Title: Macaca mulatta NPTX2 – Neuronal pentraxin 2

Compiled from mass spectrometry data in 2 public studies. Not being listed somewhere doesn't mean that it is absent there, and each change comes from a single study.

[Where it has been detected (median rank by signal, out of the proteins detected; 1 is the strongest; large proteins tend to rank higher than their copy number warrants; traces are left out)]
  cerebrospinal fluid | #440 of 750 (1 study)
  hippocampus | #2600 of 5800 (1 study)
  superior temporal gyrus | #3100 of 6000 (1 study)
  frontal pole | #3200 of 6000 (1 study)
  hypothalamus | #4000 of 6100 (1 study)
  supramarginal gyrus | #4200 of 6200 (1 study)